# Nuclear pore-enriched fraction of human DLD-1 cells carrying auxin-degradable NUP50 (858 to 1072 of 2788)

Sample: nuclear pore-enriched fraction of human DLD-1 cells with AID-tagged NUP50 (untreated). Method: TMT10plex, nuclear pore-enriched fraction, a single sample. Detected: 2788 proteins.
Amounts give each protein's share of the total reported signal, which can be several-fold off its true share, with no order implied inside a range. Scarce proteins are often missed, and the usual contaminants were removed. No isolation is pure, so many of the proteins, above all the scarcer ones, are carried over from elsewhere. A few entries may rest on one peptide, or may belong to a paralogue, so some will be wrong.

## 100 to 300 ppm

• ACAA1
• ACTR5
• APOBEC3B
• ARID1B
• ATP2A2
• ATP6V1A
• BRIX1
• BRPF1
• CASK
• CCNK
• CDK5RAP2
• CENPB
• CEP170
• CHAF1B
• CHD7
• CXXC1
• DDX10
• DDX50
• DDX54
• DIAPH1
• DYNC1LI1
• EDF1
• EIF3C
• EXOSC7
• EXOSC9
• FMNL2
• FNDC3A
• FTSJ3
• GNB2
• GOLGA3
• GPATCH8
• GSK3B
• HIRA
• HSPD1
• HSPE1
• HSPH1
• ISOC1
• KAT7
• KIF20B
• KIF21A
• LAMA3
• LENG8
• MDN1
• MEAF6
• MED15
• MED4
• MIDEAS
• MPG
• NCKAP1
• NDC1
• NHSL1
• NSD2
• ORC3
• PAK4
• PDIA3
• PDIA5
• PHF5A
• POLDIP3
• PPFIA1
• PPIL4
• PPP1R9A
• PPWD1
• PQBP1
• PTPRK
• RBM17
• ROCK2
• RPL11
• RPL14
• RPL7A
• RPS12
• RPS8
• SF3B4
• SHMT2
• SKIC8
• SLC12A2
• SMARCAL1
• SMNDC1
• SNRPB2
• SNRPD2
• SNU13
• SRPRA
• SRSF2
• STIP1
• TAF2
• TAOK1
• TAX1BP1
• TFIP11
• TFRC
• TRA2A
• UBN1
• UGP2
• VDAC2
• XRN1
• YTHDF3
• ZNF318
• ZNF326

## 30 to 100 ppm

• ABCC1
• AFF4
• ANKRD11
• ASPH
• ATXN2
• BCL7A
• BRD3
• C2CD5
• CANX
• CAPRIN1
• CAVIN1
• CCT4
• CCT8
• CDK1
• CEP131
• CMTR1
• COBL
• COPA
• CUL3
• CUL4B
• DDB2
• DDX41
• DTX3L
• EIF3B
• EPB41L1
• EPCAM
• EPS8L2
• EXOSC2
• EXOSC3
• FARSA
• FNBP4
• FNDC3B
• GANAB
• GTF2E2
• H1-5
• HACL1
• HADHA
• HDLBP
• HMG20A
• HMMR
• HNRNPUL1
• HSPA4
• ILKAP
• ITGAV
• KMT2D
• LAMB3
• LAMC2
• LASP1
• LDHB
• LIN7C
• MGA
• MOV10
• MTCL1
• MTUS1
• NFXL1
• NHSL3
• NSMCE3
• NSRP1
• NUDT21
• NUP85
• OLA1
• PCM1
• PDAP1
• PDE4DIP
• PHF2
• POLR1F
• PPIE
• PPIF
• PRC1
• PRPF38A
• PRRC2A
• PYCR2
• RBM42
• RBM6
• RIOX2
• RNF2
• RPL28
• RPL7
• RPL9
• RPLP0
• RPS15
• RPS27
• RPS6
• RPS7
• RREB1
• RRP12
• RSRC2
• SENP1
• SH3PXD2B
• SKP1
• SNRNP27
• SNRPA1
• SPTBN2
• SPTY2D1
• SRCAP
• SRSF5
• SUV39H2
• TAF10
• TBC1D10B
• TLK1
• TLN1
• TNS3
• TPP2
• TRAF4
• TRIM2
• TRIP12
• TUBB6
• UBN2
• UHRF2
• URB1
• USP6NL
• VARS1
• WAPL
• WDR11
• YTHDF2
• ZC3H14
• ZDHHC5
• ZFC3H1
• ZMYM3